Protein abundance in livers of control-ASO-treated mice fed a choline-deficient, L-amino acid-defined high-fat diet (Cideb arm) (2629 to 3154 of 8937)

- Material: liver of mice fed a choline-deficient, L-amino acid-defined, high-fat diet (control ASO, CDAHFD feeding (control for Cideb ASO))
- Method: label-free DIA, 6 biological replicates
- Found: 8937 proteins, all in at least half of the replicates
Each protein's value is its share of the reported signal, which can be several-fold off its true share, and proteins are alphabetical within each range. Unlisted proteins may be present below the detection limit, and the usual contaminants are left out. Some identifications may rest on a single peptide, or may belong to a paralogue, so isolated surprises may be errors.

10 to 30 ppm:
- Abcb8 (Mitochondrial potassium channel ATP-binding subunit)
- Abcd1 (ATP-binding cassette sub-family D member 1)
- Abhd15 (Protein ABHD15)
- Abhd3 (Phospholipase ABHD3)
- Abhd4 ((Lyso)-N-acylphosphatidylethanolamine lipase)
- Ablim3 (Actin-binding LIM protein 3)
- Acss3 (Acyl-CoA synthetase short-chain family member 3, mitochondrial)
- Ada (Adenosine deaminase)
- Adam10 (Disintegrin and metalloproteinase domain-containing protein 10)
- Adpgk (ADP-dependent glucokinase)
- Adprs (ADP-ribosylhydrolase ARH3)
- Adss1 (Adenylosuccinate synthetase isozyme 1)
- Afg2a (ATPase family gene 2 protein homolog A)
- Afm (Afamin)
- Afmid (Kynurenine formamidase)
- Ago2/Ago3/Ago1 (Protein argonaute-2)
- Ahnak2 (AHNAK nucleoprotein 2)
- Alas1 (5-aminolevulinate synthase, non-specific, mitochondrial)
- Amdhd2 (N-acetylglucosamine-6-phosphate deacetylase)
- Ampd2 (AMP deaminase 2)
- Ang (Angiogenin)
- Ap3s1 (AP-3 complex subunit sigma-1)
- Apcs (Serum amyloid P-component)
- Apof (Apolipoprotein F)
- Apol9b (Apolipoprotein L 9b)
- Appl1 (DCC-interacting protein 13-alpha)
- Arfgef1/Arfgef2 (Brefeldin A-inhibited guanine nucleotide-exchange protein 1)
- Arhgap17 (Rho GTPase-activating protein 17)
- Arhgef12 (Rho guanine nucleotide exchange factor 12)
- Arih1 (E3 ubiquitin-protein ligase ARIH1)
- Ascc2 (Activating signal cointegrator 1 complex subunit 2)
- Asns (Asparagine synthetase [glutamine-hydrolyzing])
- Aspscr1 (Tether containing UBX domain for GLUT4)
- Atp1b3 (Sodium/potassium-transporting ATPase subunit beta-3)
- Atp2b1/Atp2b4 (Plasma membrane calcium-transporting ATPase 1)
- Atp6ap1 (V-type proton ATPase subunit S1)
- Atp6v0a1 (V-type proton ATPase 116 kDa subunit a 1)
- Atp6v0c (V-type proton ATPase 16 kDa proteolipid subunit c)
- Atp6v1h (V-type proton ATPase subunit H)
- Atp9b (Probable phospholipid-transporting ATPase IIB)
- Atxn2l (Ataxin-2-like protein)
- Atxn7l3b (Ataxin-7-like protein 3B)
- Aurkaip1 (Small ribosomal subunit protein mS38)
- B3gat3 (Galactosylgalactosylxylosylprotein 3-beta-glucuronosyltransferase 3)
- Bacc1 (BPTF-associated chromatin complex component 1)
- Bad (Bcl2-associated agonist of cell death)
- Baiap2 (BAR/IMD domain-containing adapter protein 2)
- Baiap2l1 (BAR/IMD domain-containing adapter protein 2-like 1)
- Bclaf1 (Bcl-2-associated transcription factor 1)
- Bcs1l (Mitochondrial chaperone BCS1)
- Bin2 (Bridging integrator 2)
- Bles03 (UPF0696 protein C11orf68 homolog)
- Bloc1s3 (Biogenesis of lysosome-related organelles complex 1 subunit 3)
- Brcc3dc/Brcc3 (Lys-63-specific deubiquitinase BRCC36-like)
- Brox (BRO1 domain-containing protein BROX)
- Bst2 (Bone marrow stromal antigen 2)
- C1qb (Complement C1q subcomponent subunit B)
- Cab39l/Cab39 (Calcium-binding protein 39-like)
- Camk2d (Calcium/calmodulin-dependent protein kinase type II subunit delta)
- Card19 (Caspase recruitment domain-containing protein 19)
- Cars2 (Probable cysteine--tRNA ligase, mitochondrial)
- Cavin1 (Caveolae-associated protein 1)
- Ccdc124 (Coiled-coil domain-containing protein 124)
- Ccdc25 (Coiled-coil domain-containing protein 25)
- Ccdc51 (Mitochondrial potassium channel)
- Ccdc9/Ccdc9b (Coiled-coil domain-containing protein 9)
- Cd5l (CD5 antigen-like)
- Cdc26 (Anaphase-promoting complex subunit CDC26)
- Cdc42bpb (Serine/threonine-protein kinase MRCK beta)
- Cdk5 (Cyclin-dependent kinase 5)
- Cdk9 (Cyclin-dependent kinase 9)
- Cebpb (CCAAT/enhancer-binding protein beta)
- Celf1 (CUGBP Elav-like family member 1)
- Cenpv (Centromere protein V)
- Cfd (Complement factor D)
- Chchd1 (Small ribosomal subunit protein mS37)
- Chid1 (Chitinase domain-containing protein 1)
- Chkb (Choline/ethanolamine kinase)
- Chm (Rab proteins geranylgeranyltransferase component A 1)
- Chmp2a (Charged multivesicular body protein 2a)
- Chmp3 (Charged multivesicular body protein 3)
- Ciapin1 (Anamorsin)
- Clcc1 (Chloride channel CLIC-like protein 1)
- Cldn3 (Claudin-3)
- Clec3b (Tetranectin)
- Clec4g (C-type lectin domain family 4 member G)
- Clns1a (Methylosome subunit pICln)
- Cnot1 (CCR4-NOT transcription complex subunit 1)
- Cnot10 (CCR4-NOT transcription complex subunit 10)
- Cnpy4 (Protein canopy homolog 4)
- Col4a1 (Collagen alpha-1(IV) chain)
- Commd5 (COMM domain-containing protein 5)
- Copz2 (Coatomer subunit zeta-2)
- Coq5 (2-methoxy-6-polyprenyl-1,4-benzoquinol methylase, mitochondrial)
- Cox7a2 (Cytochrome c oxidase subunit 7A2, mitochondrial)
- Cpsf1 (Cleavage and polyadenylation specificity factor subunit 1)
- Csnk2a1 (Casein kinase II subunit alpha)
- Csnk2a2 (Casein kinase II subunit alpha')
- Csrp2 (Cysteine and glycine-rich protein 2)
- Ctdsp1 (Carboxy-terminal domain RNA polymerase II polypeptide A small phosphatase 1)
- Ctso (Cathepsin O)
- Cul3 (Cullin-3)
- Cybb (NADPH oxidase 2)
- Cyp17a1 (Steroid 17-alpha-hydroxylase/17,20 lyase)
- Cyp20a1 (Cytochrome P450 20A1)
- Cyp4a12b (Cytochrome P450 4A12B)
- Dab2 (Disabled homolog 2)
- Dcaf1 (DDB1- and CUL4-associated factor 1)
- Dctpp1 (dCTP pyrophosphatase 1)
- Dcun1d1 (DCN1-like protein 1)
- Ddx23 (RNA helicase)
- Ddx46 (Probable ATP-dependent RNA helicase DDX46)
- Dennd10 (DENN domain-containing protein 10)
- Dennd4c (DENN domain-containing protein 4C)
- Denr (Density-regulated protein)
- Dgat1 (Diacylglycerol O-acyltransferase 1)
- Dhrs11 (Dehydrogenase/reductase SDR family member 11)
- Dhx29 (ATP-dependent RNA helicase DHX29)
- Dmd (Dystrophin)
- Dnajc1 (DnaJ homolog subfamily C member 1)
- Dnajc13 (DnaJ heat shock protein family (Hsp40) member C13)
- Dnajc2 (DnaJ homolog subfamily C member 2)
- Dnajc25 (DnaJ homolog subfamily C member 25)
- Dnajc7 (DnaJ homolog subfamily C member 7)
- Dnlz (DNL-type zinc finger protein)
- Dpm3 (Dolichol-phosphate mannosyltransferase subunit 3)
- Dpy30 (Protein dpy-30 homolog)
- Dsc2 (Desmocollin-2)
- Dsp (Desmoplakin)
- Dtd2 (D-aminoacyl-tRNA deacylase 2)
- Dync1li1 (Cytoplasmic dynein 1 light intermediate chain 1)
- Dynlt3 (Dynein light chain Tctex-type 3)
- Ears2 (Nondiscriminating glutamyl-tRNA synthetase EARS2, mitochondrial)
- Eipr1 (EARP and GARP complex-interacting protein 1)
- Elane (Neutrophil elastase)
- Emc4 (ER membrane protein complex subunit 4)
- Emd (Emerin)
- Engase (Cytosolic endo-beta-N-acetylglucosaminidase)
- Enpp1 (Ectonucleotide pyrophosphatase/phosphodiesterase family member 1)
- Enpp4 (Bis(5'-adenosyl)-triphosphatase enpp4)
- Epb41l4b (Band 4.1-like protein 4B)
- Epb41l5 (Band 4.1-like protein 5)
- Epb42 (Protein 4.2)
- Eps15 (Epidermal growth factor receptor substrate 15)
- Eps15l1 (Epidermal growth factor receptor substrate 15-like 1)
- Erbin (Erbin)
- Erc1 (ELKS/Rab6-interacting/CAST family member 1)
- Erh (Enhancer of rudimentary homolog)
- Errfi1 (ERBB receptor feedback inhibitor 1)
- Esyt2 (Extended synaptotagmin-2)
- Eva1a (Protein eva-1 homolog A)
- Exoc3l2 (Exocyst complex component 3-like 2)
- Exoc4 (Exocyst complex component 4)
- Exoc7 (Exocyst complex component 7)
- Exosc2 (Exosome complex component RRP4)
- Exosc6 (Exosome complex component MTR3)
- Exosc8 (Exosome complex component RRP43)
- Ezr (Ezrin)
- F12 (Coagulation factor XII)
- Fabp7 (Fatty acid-binding protein, brain)
- Faf1 (FAS-associated factor 1)
- Fam98b (Protein FAM98B)
- Fbln1 (Fibulin-1)
- Fbln5 (Fibulin-5)
- Fcer1g (High affinity immunoglobulin epsilon receptor subunit gamma)
- Fdx2 (Ferredoxin-2, mitochondrial)
- Fhip2a (FHF complex subunit HOOK interacting protein 2A)
- Fhit (Bis(5'-adenosyl)-triphosphatase)
- Fkbp9 (Peptidyl-prolyl cis-trans isomerase FKBP9)
- Fn3k (Fructosamine-3-kinase)
- FRRS1 (Ferric-chelate reductase 1)
- Fscn1 (Fascin)
- Fubp3 (Far upstream element (FUSE) binding protein 3)
- Fuom (Fucose mutarotase)
- Galk2 (N-acetylgalactosamine kinase)
- Gatd1 (Glutamine amidotransferase-like class 1 domain-containing protein 1)
- Gbf1 (Golgi-specific brefeldin A-resistance guanine nucleotide exchange factor 1)
- Gbp4/Gbp6 (Guanylate-binding protein 4)
- Gbp6 (Guanylate-binding protein 6)
- Gbp7 (Guanylate-binding protein 7)
- Gde1 (Glycerophosphodiester phosphodiesterase 1)
- Gfm2 (Ribosome-releasing factor 2, mitochondrial)
- Ggact (Gamma-glutamylaminecyclotransferase)
- Gla (Alpha-galactosidase A)
- Gm17949 (Predicted gene, 17949)
- Gmpr2 (GMP reductase 2)
- Gnai3 (Guanine nucleotide-binding protein G(i) subunit alpha-3)
- Gng12 (Guanine nucleotide-binding protein G(I)/G(S)/G(O) subunit gamma-12)
- Golga2 (Golgin subfamily A member 2)
- Golgb1 (Golgi autoantigen, golgin subfamily b, macrogolgin 1)
- Gopc (Golgi-associated PDZ and coiled-coil motif-containing protein)
- Gorasp2 (Golgi reassembly-stacking protein 2)
- Gosr2 (Golgi SNAP receptor complex member 2)
- Gpcpd1 (Glycerophosphocholine phosphodiesterase GPCPD1)
- Gprin3 (G protein-regulated inducer of neurite outgrowth 3)
- Grb7 (Growth factor receptor-bound protein 7)
- Grsf1 (G-rich sequence factor 1)
- Hax1 (HCLS1-associated protein X-1)
- Hbs1l (HBS1-like protein)
- Hcfc1 (Host cell factor 1)
- Hck (Tyrosine-protein kinase HCK)
- Hdac1 (Histone deacetylase 1)
- Hdgfl3/Hdgfl2 (Hepatoma-derived growth factor-related protein 3)
- Heatr3 (HEAT repeat-containing protein 3)
- Hectd1 (E3 ubiquitin-protein ligase HECTD1)
- Hectd3 (E3 ubiquitin-protein ligase HECTD3)
- Helz2 (3'-5' exoribonuclease HELZ2)
- Hk3 (Hexokinase-3)
- Hmga1 (High mobility group protein HMG-I/HMG-Y)
- Hnrnpll (Heterogeneous nuclear ribonucleoprotein L-like)
- Hook3 (Protein Hook homolog 3)
- Hscb (Iron-sulfur cluster co-chaperone protein HscB)
- Hspa13 (Heat shock 70 kDa protein 13)
- Hspbp1 (Hsp70-binding protein 1)
- Htatsf1 (17S U2 SnRNP complex component HTATSF1)
- Ifi204 (Interferon-activable protein 204)
- Ifit3 (Interferon-induced protein with tetratricopeptide repeats 3)
- Ighg3 (Ig gamma-3 chain C region)
- Igkv2-109 (Ig kappa chain V-II region 17S29.1)
- Ipo4 (Importin-4)
- Iscu (Iron-sulfur cluster assembly enzyme ISCU)
- Itgb2 (Integrin beta-2)
- Itih3 (Inter-alpha-trypsin inhibitor heavy chain H3)
- Itm2b (Integral membrane protein 2B)
- Itsn2 (Intersectin-2)
- Jak1 (Tyrosine-protein kinase JAK1)
- Jpt2 (Jupiter microtubule associated homolog 2)
- Kank2 (KN motif and ankyrin repeat domain-containing protein 2)
- Kif1b (Kinesin-like protein KIF1B)
- Klhdc7a (Kelch domain-containing protein 7A)
- Kpna6 (Importin subunit alpha-7)
- Krr1 (KRR1 small subunit processome component homolog)
- Lamtor5 (Ragulator complex protein LAMTOR5)
- Lancl2 (LanC-like protein 2)
- Larp1b (La ribonucleoprotein domain family, member 1B)
- Lcmt1 (Leucine carboxyl methyltransferase 1)
- Ldhb (L-lactate dehydrogenase B chain)
- Lgals8 (Galectin-8)
- Lhpp (Phospholysine phosphohistidine inorganic pyrophosphate phosphatase)
- Lmf2 (Lipase maturation factor 2)
- Lpin2 (Phosphatidate phosphatase LPIN2)
- Lrrc40 (Leucine-rich repeat-containing protein 40)
- Lrrfip2 (Leucine-rich repeat flightless-interacting protein 2)
- Lsm14a (Protein LSM14 homolog A)
- Lypla2 (Acyl-protein thioesterase 2)
- Macf1 (Microtubule-actin cross-linking factor 1, isoforms 1/2/3/4)
- Mad2l1 (Mitotic spindle assembly checkpoint protein MAD2A)
- Man1a2 (Mannosyl-oligosaccharide 1,2-alpha-mannosidase IB)
- Map1lc3b (Microtubule-associated protein 1 light chain 3 beta)
- Map1s (Microtubule-associated protein 1S)
- Map2k3 (Dual specificity mitogen-activated protein kinase kinase 3)
- Mapk3 (Mitogen-activated protein kinase 3)
- Mapkapk2 (MAP kinase-activated protein kinase 2)
- Mapre1 (Microtubule-associated protein RP/EB family member 1)
- Masp2 (Mannan-binding lectin serine protease 2)
- Mcrip1 (Mapk-regulated corepressor-interacting protein 1)
- Mfap4 (Microfibril-associated glycoprotein 4)
- Mfn2 (Mitofusin-2)
- Mgst3 (Glutathione S-transferase 3, mitochondrial)
- Mib1 (E3 ubiquitin-protein ligase MIB1)
- Mob4 (MOB-like protein phocein)
- Mocs3 (Adenylyltransferase and sulfurtransferase MOCS3)
- Mpeg1 (Macrophage-expressed gene 1 protein)
- Mrpl1 (Large ribosomal subunit protein uL1m)
- Mrpl14 (Large ribosomal subunit protein uL14m)
- Mrpl15 (Large ribosomal subunit protein uL15m)
- Mrpl18 (Large ribosomal subunit protein uL18m)
- Mrpl19 (Large ribosomal subunit protein bL19m)
- Mrpl20 (Large ribosomal subunit protein bL20m)
- Mrpl24 (Large ribosomal subunit protein uL24m)
- Mrpl27 (Large ribosomal subunit protein bL27m)
- Mrpl3 (Large ribosomal subunit protein uL3m)
- Mrpl39 (Large ribosomal subunit protein mL39)
- Mrpl4 (Large ribosomal subunit protein uL4m)
- Mrpl41 (Large ribosomal subunit protein mL41)
- Mrpl43 (Large ribosomal subunit protein mL43)
- Mrpl46 (Large ribosomal subunit protein mL46)
- Mrpl48 (Large ribosomal subunit protein mL48)
- Mrpl53 (Large ribosomal subunit protein mL53)
- Mrpl9 (Large ribosomal subunit protein bL9m)
- Mrps16 (Small ribosomal subunit protein bS16m)
- Mrps18c (Small ribosomal subunit protein bS18m)
- Mrps24 (Small ribosomal subunit protein uS3m)
- Mrps9 (Small ribosomal subunit protein uS9m)
- Msrb2 (Methionine-R-sulfoxide reductase B2, mitochondrial)
- mt-Co3 (Cytochrome c oxidase subunit 3)
- Mt-Cyb (Cytochrome b)
- Mta2 (Metastasis-associated protein MTA2)
- Mtfr1l (Mitochondrial fission regulator 1-like)
- Mtm1 (Myotubularin)
- Mtnd5 (NADH-ubiquinone oxidoreductase chain 5)
- Mtrex (Exosome RNA helicase MTR4)
- Mtss1 (Protein MTSS 1)
- Mtus1 (Microtubule-associated tumor suppressor 1 homolog)
- Mycbp (c-Myc-binding protein)
- Myef2 (Myelin expression factor 2)
- Myh11 (Myosin-11)
- Myo1e (Unconventional myosin-Ie)
- Myo3b (Myosin-IIIb)
- Myof (Myoferlin)
- Naa25 (N-alpha-acetyltransferase 25, NatB auxiliary subunit)
- Nadsyn1 (Glutamine-dependent NAD(+) synthetase)
- Nagk (N-acetyl-D-glucosamine kinase)
- Nckap1 (Nck-associated protein 1)
- Ncoa5 (Nuclear receptor coactivator 5)
- Ndrg1 (Protein NDRG1)
- Ndufa3 (NADH dehydrogenase [ubiquinone] 1 alpha subcomplex subunit 3)
- Ndufaf1 (Complex I intermediate-associated protein 30, mitochondrial)
- Nemf (Ribosome quality control complex subunit NEMF)
- Nenf (Neudesin)
- Nfic (Nuclear factor 1 C-type)
- Nfkb2 (Nuclear factor NF-kappa-B p100 subunit)
- Nhlrc3 (NHL repeat-containing protein 3)
- Nid1 (Nidogen-1)
- Nid2 (Nidogen-2)
- Nlrx1 (NLR family member X1)
- Nop2 (28S rRNA (cytosine-C(5))-methyltransferase)
- Nt5c2 (Cytosolic purine 5'-nucleotidase)
- Nt5e (5'-nucleotidase)
- Nudt4/Nudt10/Nudt11 (Diphosphoinositol polyphosphate phosphohydrolase 2)
- Numa1 (Nuclear mitotic apparatus protein 1)
- Nup205 (Nucleoporin 205)
- Nup50 (Nuclear pore complex protein Nup50)
- Nup58 (Nucleoporin p58/p45)
- Nup98 (Nuclear pore complex protein Nup98-Nup96)
- Oasl1 (2'-5'-oligoadenylate synthase-like protein 1)
- Orm2 (Alpha-1-acid glycoprotein 2)
- Os9 (Protein OS-9)
- Osbpl11 (Oxysterol-binding protein-related protein 11)
- Osgep (tRNA N6-adenosine threonylcarbamoyltransferase)
- Paf1 (RNA polymerase II-associated factor 1 homolog)
- Pak1ip1 (p21-activated protein kinase-interacting protein 1)
- Pank1 (Pantothenate kinase 1)
- Paqr9 (Membrane progesterone receptor epsilon)
- Pard3 (Partitioning defective 3 homolog)
- Parl (Presenilin-associated rhomboid-like protein, mitochondrial)
- Parp12 (Protein mono-ADP-ribosyltransferase PARP12)
- Pawr (PRKC apoptosis WT1 regulator protein)
- Pbdc1 (Protein PBDC1)
- Pcmtd1 (Protein-L-isoaspartate O-methyltransferase domain-containing protein 1)
- Pde12 (2',5'-phosphodiesterase 12)
- Pea15 (Astrocytic phosphoprotein PEA-15)
- Pex16 (Peroxisomal membrane protein PEX16)
- Pex7 (Peroxisomal targeting signal 2 receptor)
- Pf4 (Platelet factor 4)
- Pfdn4 (Prefoldin subunit 4)
- Pfkm (ATP-dependent 6-phosphofructokinase, muscle type)
- Pgghg (Protein-glucosylgalactosylhydroxylysine glucosidase)
- Phgdh (D-3-phosphoglycerate dehydrogenase)
- Phlda1 (Pleckstrin homology-like domain family A member 1)
- Pigk (GPI-anchor transamidase)
- Pin4 (Peptidyl-prolyl cis-trans isomerase NIMA-interacting 4)
- Pithd1 (PITH domain-containing protein 1)
- Pkp2 (Plakophilin-2)
- Plekha5 (Pleckstrin homology domain containing, family A member 5)
- Plekha6 (Pleckstrin homology domain-containing family A member 6)
- Plekho2 (Pleckstrin homology domain-containing family O member 2)
- Plod3 (Multifunctional procollagen lysine hydroxylase and glycosyltransferase LH3)
- Plvap (Plasmalemma vesicle-associated protein)
- Pnn (Pinin)
- Ppbp (Chemokine subfamily B Cys-X-Cys)
- Ppef2 (Serine/threonine-protein phosphatase with EF-hands 2)
- Ppip5k2 (Inositol hexakisphosphate and diphosphoinositol-pentakisphosphate kinase 2)
- Ppm1f (Protein phosphatase 1F)
- Ppm1g (Protein phosphatase 1G)
- Ppp1r12a (Protein phosphatase 1 regulatory subunit 12A)
- Ppp4r3a (Serine/threonine-protein phosphatase 4 regulatory subunit 3A)
- Prkab1 (5'-AMP-activated protein kinase subunit beta-1)
- Prkra (Interferon-inducible double-stranded RNA-dependent protein kinase activator A)
- Prorsd1 (Prolyl-tRNA synthetase associated domain-containing protein 1)
- Prrc2a (Protein PRRC2A)
- Prrc2c (Protein PRRC2C)
- Prune1 (Exopolyphosphatase PRUNE1)
- Psen1/Psen2 (Presenilin-1)
- Psmb9 (Proteasome subunit beta type-9)
- Ptp4a1/Ptp4a2 (Protein tyrosine phosphatase type IVA 1)
- Ptpn1 (Tyrosine-protein phosphatase non-receptor type 1)
- Ptpn23 (Tyrosine-protein phosphatase non-receptor type 23)
- Ptprc (Receptor-type tyrosine-protein phosphatase C)
- Pttg1ip (Pituitary tumor-transforming gene 1 protein-interacting protein)
- Purb (Transcriptional regulator protein Pur-beta)
- Pxn (Paxillin)
- Q9CRC3 (UPF0235 protein C15orf40 homolog)
- Rab3gap2 (Rab3 GTPase-activating protein non-catalytic subunit)
- Rabl3 (Rab-like protein 3)
- Rad21 (Double-strand-break repair protein rad21 homolog)
- Ralb (Ras-related protein Ral-B)
- Raph1 (Ras association (RalGDS/AF-6) and pleckstrin homology domains 1)
- Rars2 (Probable arginine--tRNA ligase, mitochondrial)
- Rbm12 (RNA-binding protein 12)
- Rbm39 (RNA-binding protein 39)
- Rbm5/Rbm10 (RNA-binding protein 5)
- Rcn1 (Reticulocalbin-1)
- Rcn3 (Reticulocalbin-3)
- Rdh10 (Retinol dehydrogenase 10)
- Reep5 (Receptor expression-enhancing protein 5)
- Rhoc (Rho-related GTP-binding protein RhoC)
- Rock1 (Rho-associated protein kinase 1)
- Rpa2 (Replication protein A 32 kDa subunit)
- Rplp1 (Large ribosomal subunit protein P1)
- Rprd1b (Regulation of nuclear pre-mRNA domain-containing protein 1B)
- Rps6ka3/Rps6ka1/Rps6ka2 (Ribosomal protein S6 kinase alpha-3)
- Rragc (Ras-related GTP-binding protein C)
- Rusf1 (RUS family member 1)
- Saa1 (Serum amyloid A-1 protein)
- Safb (Scaffold attachment factor B1)
- Safb2 (Scaffold attachment factor B2)
- Saraf (Store-operated calcium entry-associated regulatory factor)
- Scfd2 (Sec1 family domain-containing protein 2)
- Sdhd (Succinate dehydrogenase [ubiquinone] cytochrome b small subunit, mitochondrial)
- Sdr39u1 (Epimerase family protein SDR39U1)
- Sec24b (Sec24 related gene family, member B (S. cerevisiae))
- Selenoh (Selenoprotein H)
- Selenop (Selenoprotein P)
- Sema4g (Semaphorin-4G)
- Septin10 (Septin-10)
- Sh3glb1 (Endophilin-B1)
- Sirt3 (NAD-dependent protein deacetylase sirtuin-3)
- Skic3 (Superkiller complex protein 3)
- Skic8 (Superkiller complex protein 8)
- Slc25a17 (Peroxisomal membrane protein PMP34)
- Slc25a23 (Mitochondrial adenyl nucleotide antiporter SLC25A23)
- Slc27a4 (Long-chain fatty acid transport protein 4)
- Slc30a7 (Zinc transporter 7)
- Slc35d1 (Nucleotide sugar transporter SLC35D1)
- Slc6a12 (Sodium- and chloride-dependent betaine transporter)
- Slc7a2 (Cationic amino acid transporter 2)
- Slco1a4 (Solute carrier organic anion transporter family member 1A4)
- Smap1 (Stromal membrane-associated protein 1)
- Smarca1/Smarca5 (SWI/SNF-related matrix-associated actin-dependent regulator of chromatin subfamily A member 1)
- Smarcc2 (SWI/SNF complex subunit SMARCC2)
- Smc3 (Structural maintenance of chromosomes protein 3)
- Smpdl3a (Cyclic GMP-AMP phosphodiesterase SMPDL3A)
- Snw1 (SNW domain-containing protein 1)
- Snx12 (Sorting nexin-12)
- Snx4 (Sorting nexin-4)
- Sod3 (Extracellular superoxide dismutase [Cu-Zn])
- Sorbs3 (Vinexin)
- Spag9 (C-Jun-amino-terminal kinase-interacting protein 4)
- Spg7 (Mitochondrial inner membrane m-AAA protease component paraplegin)
- Sphk2 (Sphingosine kinase 2)
- Sqstm1 (Sequestosome-1)
- Srxn1 (Sulfiredoxin-1)
- St3gal1 (CMP-N-acetylneuraminate-beta-galactosamide-alpha-2,3-sialyltransferase 1)
- Stab2 (Stabilin-2)
- Stam2 (Signal transducing adapter molecule 2)
- Stat2 (Signal transducer and activator of transcription 2)
- Stat5b/Stat5a (Signal transducer and activator of transcription 5B)
- Strn (Striatin)
- Stub1 (E3 ubiquitin-protein ligase CHIP)
- Stx12 (Syntaxin-12)
- Stxbp2 (Syntaxin-binding protein 2)
- Stxbp3 (Syntaxin-binding protein 3)
- Sun2 (SUN domain-containing protein 2)
- Supt16h (FACT complex subunit SPT16)
- Supt5h (Transcription elongation factor SPT5)
- Supv3l1 (ATP-dependent RNA helicase SUPV3L1, mitochondrial)
- Surf1 (Surfeit locus protein 1)
- Tapt1 (Transmembrane anterior posterior transformation protein 1)
- Tbc1d8b (TBC1 domain family member 8B)
- Tbrg4 (FAST kinase domain-containing protein 4)
- Tex2 (Testis-expressed protein 2)
- Tgtp1/Tgtp2 (T-cell-specific guanine nucleotide triphosphate-binding protein 1)
- Th (Tyrosine 3-monooxygenase)
- Thbs1 (Thrombospondin-1)
- Thoc1 (THO complex subunit 1)
- Thop1 (Thimet oligopeptidase)
- Thrsp (Thyroid hormone-inducible hepatic protein)
- Timm17b (Mitochondrial import inner membrane translocase subunit Tim17-B)
- Timm22 (Mitochondrial import inner membrane translocase subunit Tim22)
- Timmdc1 (Complex I assembly factor TIMMDC1, mitochondrial)
- Tiprl (TIP41-like protein)
- Tjp2 (Tight junction protein 2)
- Tm7sf2 (Delta(14)-sterol reductase TM7SF2)
- Tmem106b (Transmembrane protein 106B)
- Tmx2 (Thioredoxin-related transmembrane protein 2)
- Tnpo3 (Transportin-3)
- Tnxb (Tenascin XB)
- Top2b (DNA topoisomerase 2-beta)
- Tpr (Nucleoprotein TPR)
- Tpte (Transmembrane phosphatase with tensin homology)
- Trappc3 (Trafficking protein particle complex subunit 3)
- Trim14 (Tripartite motif-containing protein 14)
- Trip6 (Thyroid receptor-interacting protein 6)
- Trir (Telomerase RNA component interacting RNase)
- Trmt112 (Multifunctional methyltransferase subunit TRM112-like protein)
- Trnt1 (CCA tRNA nucleotidyltransferase 1, mitochondrial)
- Tsc22d3 (TSC22 domain family protein 3)
- Tsfm (Elongation factor Ts, mitochondrial)
- Tsg101 (Tumor susceptibility gene 101 protein)
- Tstd3 (Thiosulfate sulfurtransferase/rhodanese-like domain-containing protein 3)
- Ttll12 (Tubulin--tyrosine ligase-like protein 12)
- Tubg1 (Tubulin gamma-1 chain)
- Tut7 (Terminal uridylyltransferase 7)
- Tysnd1 (Peroxisomal leader peptide-processing protease)
- Uba2 (SUMO-activating enzyme subunit 2)
- Uba7 (Ubiquitin-like modifier-activating enzyme 7)
- Ubac1 (Ubiquitin-associated domain-containing protein 1)
- Ubap2 (Ubiquitin-associated protein 2)
- Ube2j1 (Ubiquitin-conjugating enzyme E2 J1)
- Ube2z (Ubiquitin-conjugating enzyme E2 Z)
- Ube3a (Ubiquitin-protein ligase E3A)
- Ublcp1 (Ubiquitin-like domain-containing CTD phosphatase 1)
- Unc119b/Unc119 (Protein unc-119 homolog B)
- Usp15 (Ubiquitin carboxyl-terminal hydrolase 15)
- Usp24 (Ubiquitin carboxyl-terminal hydrolase 24)
- Usp39 (Ubiquitin carboxyl-terminal hydrolase 39)
- Usp4 (Ubiquitin carboxyl-terminal hydrolase 4)
- Usp7 (Ubiquitin carboxyl-terminal hydrolase 7)
- Vac14 (Protein VAC14 homolog)
- Vps26c (Vacuolar protein sorting-associated protein 26C)
- Vps28 (Vacuolar protein sorting-associated protein 28 homolog)
- Vps45 (Vacuolar protein sorting-associated protein 45)
- Vti1b (Vesicle transport through interaction with t-SNAREs homolog 1B)
- Wdr91 (WD repeat-containing protein 91)
- Wrnip1 (ATPase WRNIP1)
- Xrcc5 (X-ray repair cross-complementing protein 5)
- Xrcc6 (X-ray repair cross-complementing protein 6)
- Xrn2 (5'-3' exoribonuclease 2)
- Yars2 (Tyrosine--tRNA ligase, mitochondrial)
- Zbtb20 (Zinc finger and BTB domain-containing protein 20)
- Zfand6 (AN1-type zinc finger protein 6)
- Zfpl1 (Zinc finger protein-like 1)
- Znfx1 (NFX1-type zinc finger-containing protein 1)
- Znrd2 (Protein ZNRD2)
- Zranb2 (Zinc finger Ran-binding domain-containing protein 2)